**RAB5C (Ras-related protein Rab-5C) in Homo sapiens (entries 1 to 245 of 1229)**

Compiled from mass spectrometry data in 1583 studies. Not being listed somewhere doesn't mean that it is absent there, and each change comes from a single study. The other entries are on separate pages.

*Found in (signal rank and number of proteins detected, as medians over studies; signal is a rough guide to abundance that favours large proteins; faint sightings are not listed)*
* LGG275 astrocytoma cells — rank 97 of 5300 (1 study)
* MFM223 and MDA-MB-231 cells — rank 110 of 6900 (1 study)
* bile duct — rank 120 of 4600 (1 study)
* cultured adipocytes — rank 140 of 6000 (1 study)
* microglia — rank 160 of 7200 (1 study)
* HFE145 cells — rank 110 of 2400 (1 study)
* hepatocyte-like cells — rank 130 of 3300 (1 study)
* KM12SM cells — rank 200 of 6700 (1 study)
* gingival fibroblasts (Homo sapiens with Human alphaherpesvirus 1) — rank 180 of 5200 (1 study)
* SW1463 cells — rank 240 of 8600 (1 study)
* Flp-In T-REx 293 cells — rank 240 of 8300 (1 study)
* hTERT-BJ-5ta fibroblasts — rank 130 of 2300 (1 study)
* thoracic aorta — rank 220 of 6800 (1 study)
* KM12C cells — rank 230 of 6800 (1 study)
* liver sinusoidal endothelial cells — rank 230 of 6800 (1 study)
* hepatic stellate cells — rank 220 of 6400 (1 study)
* jejunal enteroids — rank 230 of 6700 (1 study)
* iPSC-derived dopaminergic neurons — rank 290 of 8800 (1 study)
* NUGC-4 cells — rank 150 of 2300 (1 study)
* LX-2 cells — rank 270 of 7300 (2 studies, 110 to 420)
* infected red blood cells (Plasmodium falciparum with Homo sapiens) — rank 140 of 1900 (1 study)
* induced hepatocytes — rank 260 of 5900 (1 study)
* jejunal enterocytes — rank 280 of 6200 (1 study)
* MKN45 cells — rank 180 of 2400 (1 study)
* low-grade serous ovarian cancer cells — rank 210 of 3400 (1 study)
* QBI-293 cells — rank 310 of 7000 (1 study)
* iPSC-derived microglia — rank 260 of 4800 (4 studies, 130 to 1800)
* MDA-MB-415 cells — rank 240 of 4000 (1 study)
* SK-MEL-2 cells — rank 300 of 6600 (1 study)
* mature monocyte-derived dendritic cells (Homo sapiens with human herpesvirus 2) — rank 240 of 3800 (1 study)
* colon goblet cells — rank 310 of 6800 (1 study)
* teratoma — rank 230 of 3400 (1 study)
* glioblastoma stem cells — rank 210 of 2900 (2 studies, 110 to 310)
* JHOC-5 cells — rank 330 of 6900 (2 studies, 180 to 470)
* T47D cells — rank 260 of 4300 (8 studies, middle half 180 to 810)
* iPSC-derived macrophages — rank 270 of 4500 (4 studies, 130 to 380)
* A375R cells — rank 300 of 5600 (1 study)
* iPSC-derived endothelial cells — rank 330 of 6700 (1 study)
* IMR-90 cells — rank 360 of 7500 (1 study)
* pancreatic ductal adenocarcinoma xenograft (Homo sapiens with Mus musculus) — rank 220 of 2800 (1 study)
* rectal cancer — rank 270 of 4000 (1 study)
* SK-MEL-239 cells — rank 290 of 4700 (1 study)
* lung microvascular endothelial cells — rank 290 of 4600 (1 study)
* jejunal mucosa — rank 350 of 6400 (1 study)
* HCC1937 cells — rank 280 of 4100 (1 study)
* transplanted colon organoids — rank 300 of 4700 (1 study)
* bone marrow — rank 280 of 3800 (2 studies, 230 to 320)
* hepatic progenitor cells — rank 260 of 3400 (1 study)
* mature monocyte-derived dendritic cells (Homo sapiens with human herpesvirus 1) — rank 280 of 3800 (1 study)
* Calu-3 cells — rank 390 of 7400 (2 studies, 250 to 530)
* proximal tubular epithelial cells — rank 360 of 6400 (1 study)
* HMy2.C1R cells — rank 400 of 7700 (1 study)
* gingival epithelial cells — rank 160 of 1100 (1 study)
* HFF-1 cells (Homo sapiens with Human betaherpesvirus 5) — rank 330 of 5100 (1 study)
* monocyte-derived mature dendritic cells (Homo sapiens with Human alphaherpesvirus 1) — rank 290 of 3900 (1 study)
* HMEC-1 cells — rank 270 of 3300 (1 study)
* CD4+ CAR-T cells — rank 330 of 5100 (1 study)
* monocyte-derived mature dendritic cells (Homo sapiens with Human alphaherpesvirus 2) — rank 290 of 3900 (1 study)
* monocyte-derived macrophages — rank 280 of 3400 (11 studies, middle half 190 to 350)
* T-REx-293 cells — rank 400 of 7100 (2 studies, 360 to 440)
* MEG-01 cells — rank 410 of 7300 (2 studies, 240 to 580)
* macrophages — rank 290 of 3600 (2 studies, 130 to 450)
* PSN1 cells — rank 460 of 8900 (1 study)
* CuFi-5 cells — rank 300 of 3700 (1 study)
* WM239A cells — rank 420 of 7200 (1 study)
* endothelial colony forming cells — rank 450 of 8300 (1 study)
* retinal pigment epithelium — rank 420 of 7100 (1 study)
* HPNE cells — rank 350 of 4900 (1 study)
* skin organoid epidermis — rank 430 of 7100 (1 study)
* HMC3 cells — rank 460 of 8100 (2 studies, 200 to 730)
* cultured cancer cells — rank 480 of 8300 (1 study)
* OE19 cells — rank 300 of 3200 (1 study)
* brainstem — rank 330 of 4000 (1 study)
* temporal cortex — rank 370 of 4800 (2 studies, 290 to 450)
* monocyte-derived mature dendritic cells — rank 330 of 3900 (1 study)
* COR-L24 cells — rank 500 of 8500 (1 study)
* adipocytes — rank 340 of 3700 (2 studies, 150 to 530)
* GP2d cells — rank 440 of 6200 (1 study)
* BEAS-2B cells — rank 280 of 2500 (3 studies, 240 to 290)
* H441 cells — rank 490 of 7600 (3 studies, 360 to 1200)
* SK-BR-3 cells — rank 420 of 5600 (3 studies, 190 to 470)
* HUVEC — rank 440 of 6000 (7 studies, 220 to 690)
* AC16 cells — rank 460 of 6500 (2 studies, 250 to 670)
* ovary — rank 350 of 3600 (2 studies, 280 to 410)
* neural stem cells — rank 530 of 8400 (2 studies, 340 to 720)
* thyroid gland — rank 360 of 4000 (3 studies, 360 to 640)
* CD8+ CAR-T cells — rank 460 of 6400 (1 study)
* brain — rank 400 of 4700 (5 studies, 270 to 910)
* diffuse intrinsic pontine glioma cells — rank 300 of 2600 (1 study)
* patient-derived glioblastoma cells — rank 370 of 4100 (1 study)
* NCI-H2030 cells — rank 440 of 5600 (2 studies, 310 to 560)
* dermal fibroblasts — rank 430 of 5300 (10 studies, middle half 340 to 850)
* EGI-1 cells — rank 450 of 5800 (1 study)
* fibroblasts — rank 450 of 5700 (6 studies, 170 to 1600)
* exocrine pancreas — rank 460 of 5800 (2 studies, 390 to 530)
* prostate cancer cells — rank 510 of 7100 (3 studies, 340 to 560)
* MNT-1 cells — rank 460 of 5800 (2 studies, 160 to 760)
* HD-MB03 cells — rank 400 of 4300 (2 studies, 260 to 540)
* EA.hy926 cells — rank 540 of 7900 (2 studies, 280 to 800)
* breast cell lines — rank 300 of 2300 (1 study)
* myocardium — rank 480 of 6000 (1 study)
* prostate tumor xenograft — rank 240 of 1500 (1 study)
* A549 cells (Homo sapiens with Influenza A virus) — rank 520 of 7100 (4 studies, 360 to 760)
* SK-HEP-1 cells — rank 370 of 3600 (1 study)
* intermediate monocytes — rank 400 of 4100 (1 study)
* cardiac endothelial cells — rank 570 of 8400 (1 study)
* WI-38 cells — rank 310 of 2500 (1 study)
* hCMEC/D3 cells — rank 460 of 5500 (2 studies, 230 to 700)
* SW480 cells — rank 510 of 6500 (9 studies, middle half 260 to 800)
* A549-ACE2 cells (Homo sapiens with Severe acute respiratory syndrome-related coronavirus) — rank 480 of 5700 (1 study)
* pancreatic tumor epithelium — rank 360 of 3200 (1 study)
* umbilical vein endothelial cells — rank 410 of 4100 (6 studies, 100 to 980)
* mitral valve — rank 350 of 3000 (1 study)
* U-87 MG cells — rank 460 of 5200 (4 studies, 230 to 860)
* dermal microvascular endothelial cells — rank 530 of 6700 (2 studies, 460 to 590)
* A431 cells — rank 510 of 6200 (4 studies, 240 to 1400)
* Calu-3 cells (Homo sapiens with Severe acute respiratory syndrome coronavirus 2) — rank 560 of 7400 (4 studies, 270 to 870)
* PEO1 cells — rank 520 of 6300 (1 study)
* Huh7 cells — rank 540 of 6900 (13 studies, middle half 300 to 780)
* adrenal gland — rank 520 of 6300 (3 studies, 360 to 570)
* frontal lobe — rank 360 of 3000 (1 study)
* THP-1 macrophages — rank 420 of 4000 (10 studies, middle half 340 to 570)
* Huh7 cells (Homo sapiens with Dengue virus) — rank 280 of 1800 (1 study)
* SK-N-BE(2) cells — rank 540 of 6600 (2 studies, 250 to 830)
* femoral artery — rank 400 of 3600 (1 study)
* duodenum — rank 240 of 1300 (2 studies, 170 to 320)
* aortic endothelial cells — rank 530 of 6100 (2 studies, 440 to 610)
* BT-20 cells — rank 520 of 6000 (2 studies, 300 to 740)
* leukemic stem/progenitor cells — rank 600 of 7800 (1 study)
* 1411H cells — rank 310 of 2100 (1 study)
* tumor pericytes — rank 510 of 5600 (1 study)
* breast — rank 450 of 4200 (4 studies, 250 to 640)
* mature monocyte-derived dendritic cells — rank 430 of 3800 (1 study)
* RCC4 cells — rank 560 of 6300 (1 study)
* low-density neutrophils — rank 400 of 3200 (1 study)
* MUTZ-3 cells — rank 450 of 4200 (1 study)
* keratinocytes — rank 450 of 4100 (6 studies, 220 to 1300)
* lung endothelial cells — rank 650 of 8500 (1 study)
* OECM-1 cells — rank 580 of 6700 (1 study)
* patient-derived tumoroids — rank 580 of 6600 (1 study)
* aortic valve — rank 440 of 3800 (1 study)
* HT-1080 cells — rank 510 of 5000 (5 studies, 270 to 2000)
* MV4-11 cells — rank 570 of 6300 (6 studies, 130 to 830)
* A549-hACE2 cells — rank 590 of 6700 (1 study)
* NCI-H838 cells — rank 400 of 3100 (1 study)
* dermal lymphatic endothelial cells — rank 490 of 4600 (1 study)
* liver metastasis — rank 600 of 7000 (1 study)
* glioma stem cells — rank 600 of 7000 (3 studies, 300 to 610)
* bladder cancer cell lines — rank 500 of 4900 (1 study)
* A549-hACE2 cells (Homo sapiens with Severe acute respiratory syndrome coronavirus 2) — rank 590 of 6700 (1 study)
* SCC61 cells — rank 420 of 3300 (1 study)
* intrahepatic cholangiocarcinoma cell lines — rank 370 of 2700 (1 study)
* HepG2 cells — rank 550 of 5700 (22 studies, middle half 420 to 870)
* LN-18 cells — rank 350 of 2300 (1 study)
* skin fibroblasts — rank 470 of 4100 (9 studies, middle half 410 to 1100)
* HEK293 Flp-In cells — rank 680 of 8400 (1 study)
* middle temporal gyrus — rank 420 of 3200 (1 study)
* blood outgrowth endothelial cells — rank 680 of 8300 (1 study)
* white matter — rank 380 of 2600 (5 studies, 260 to 1500)
* head and neck squamous cell carcinoma tumor — rank 720 of 9200 (1 study)
* skin mast cells — rank 410 of 2900 (1 study)
* liver endothelial cells — rank 700 of 8400 (1 study)
* A549 cells (Homo sapiens with Influenza B virus) — rank 550 of 5300 (1 study)
* brain endothelial cells — rank 700 of 8500 (1 study)
* coronary artery smooth muscle cells — rank 460 of 3600 (2 studies, 350 to 570)
* LPS141 cells — rank 620 of 6600 (1 study)
* MIA PaCa-2 cells — rank 550 of 5100 (13 studies, middle half 470 to 910)
* infrarenal aorta — rank 370 of 2300 (1 study)
* A549 cells (Homo sapiens with Human adenovirus C serotype 5) — rank 580 of 5600 (1 study)
* 3D bone model — rank 440 of 3300 (1 study)
* bone marrow stromal stem cells — rank 470 of 3700 (1 study)
* Ewing sarcoma cells — rank 660 of 7300 (1 study)
* foreskin fibroblasts — rank 420 of 3000 (3 studies, 320 to 1500)
* Caco-2 cells — rank 520 of 4500 (7 studies, 140 to 1200)
* iPSC-derived astrocytes — rank 640 of 6800 (4 studies, 560 to 820)
* LS1034 cells — rank 690 of 7900 (1 study)
* TT cells — rank 700 of 8100 (1 study)
* U251 cells — rank 570 of 5400 (3 studies, 340 to 990)
* ovarian tumor — rank 670 of 7300 (3 studies, 310 to 810)
* HFF-1 cells — rank 530 of 4700 (4 studies, 160 to 640)
* sensorimotor cortex — rank 440 of 3200 (1 study)
* cholangiocytes — rank 680 of 7500 (1 study)
* olfactory bulb — rank 430 of 3000 (2 studies, 240 to 620)
* KBM-7 cells — rank 680 of 7500 (1 study)
* myospheres — rank 390 of 2500 (1 study)
* SU.86.86 cells — rank 700 of 7900 (1 study)
* kidney endothelial cells — rank 730 of 8500 (1 study)
* monocytes (Homo sapiens with Zika virus) — rank 420 of 2800 (1 study)
* NCI-H23 cells — rank 580 of 5400 (2 studies, 210 to 960)
* HCCLM3 cells — rank 610 of 5800 (1 study)
* NALM-6 cells — rank 720 of 8100 (1 study)
* adipose tissue mast cells — rank 430 of 3000 (1 study)
* olfactory mucosa — rank 460 of 3300 (1 study)
* A375 cells — rank 600 of 5600 (16 studies, middle half 450 to 760)
* ABC-1 cells — rank 460 of 3300 (1 study)
* intestinal organoid monolayers (Homo sapiens with microbial community) — rank 640 of 6300 (1 study)
* WM-266-4 cells — rank 400 of 2500 (1 study)
* high-grade glioma — rank 470 of 3500 (2 studies, 460 to 480)
* colorectal adenoma — rank 580 of 5200 (2 studies, 390 to 780)
* kidney tubular epithelial cells — rank 780 of 9200 (1 study)
* lung adenocarcinoma cells — rank 690 of 7100 (2 studies, 650 to 730)
* PNT1A cells — rank 590 of 5300 (1 study)
* neutrophils — rank 440 of 2900 (5 studies, 230 to 1400)
* skeletal muscle myotubes — rank 480 of 3400 (2 studies, 440 to 520)
* peripheral blood mononuclear cells — rank 630 of 5900 (5 studies, 120 to 1100)
* RD cells — rank 720 of 7700 (2 studies, 590 to 850)
* BPH1 cells — rank 330 of 1600 (1 study)
* Huh1 cells — rank 630 of 5900 (2 studies, 600 to 660)
* LNCaP cells — rank 640 of 6000 (7 studies, 470 to 1300)
* appendix — rank 370 of 2000 (1 study)
* THP-1 cells (Homo sapiens with Semliki Forest virus) — rank 580 of 4900 (1 study)
* melanoma tumor — rank 440 of 2700 (1 study)
* urothelial tumoroids — rank 520 of 3800 (1 study)
* SK-MEL-28 cells — rank 710 of 7000 (2 studies, 310 to 1100)
* MelJuSo cells — rank 600 of 5000 (2 studies, 550 to 660)
* SK-N-BE(2)-C cells — rank 580 of 4700 (1 study)
* articular chondrocytes — rank 540 of 4000 (2 studies, 260 to 820)
* SK-MEL-147 cells — rank 760 of 8000 (1 study)
* HEL cells — rank 630 of 5500 (1 study)
* Flp-In 293 cells — rank 750 of 7700 (1 study)
* trophectoderm-like cells — rank 800 of 8600 (1 study)
* GAMG cells — rank 720 of 7000 (2 studies, 560 to 880)
* mobilized peripheral blood CD34+ cells — rank 780 of 8300 (1 study)
* 143B cells — rank 580 of 4500 (1 study)
* 451Lu cells — rank 550 of 4000 (1 study)
* ovarian carcinoma — rank 580 of 4400 (1 study)
* platelets — rank 490 of 3100 (7 studies, 300 to 1900)
* kidney tubules — rank 620 of 5000 (1 study)
* H1975 cells — rank 480 of 3000 (1 study)
* circulating osteoprogenitor cells — rank 480 of 2900 (1 study)
* lung tumor — rank 610 of 4700 (5 studies, 430 to 4000)
* substantia nigra — rank 500 of 3200 (4 studies, 270 to 710)
* blood — rank 420 of 2200 (2 studies, 360 to 470)
* gastric cancer cell lines — rank 770 of 7500 (1 study)
* RH36 cells — rank 580 of 4300 (1 study)
* glioblastoma — rank 530 of 3400 (8 studies, middle half 400 to 920)
* podocytes — rank 460 of 2700 (2 studies, 410 to 520)
* HSMM-C3 cells — rank 580 of 4100 (1 study)
* Merkel cell carcinoma xenograft tumor (Homo sapiens with Mus musculus) — rank 940 of 11000 (1 study)
* JSQ-3 cells — rank 520 of 3300 (1 study)
* SKOV3-IP1 cells — rank 720 of 6300 (1 study)
* SK-OV-3 cells — rank 600 of 4400 (4 studies, 400 to 1000)
* NCI-H660 cells — rank 890 of 9500 (1 study)
* intracellular in epithelial cells (Pseudomonas aeruginosa with Homo sapiens) — rank 600 of 4200 (1 study)
* skin tumor — rank 540 of 3500 (2 studies, 120 to 970)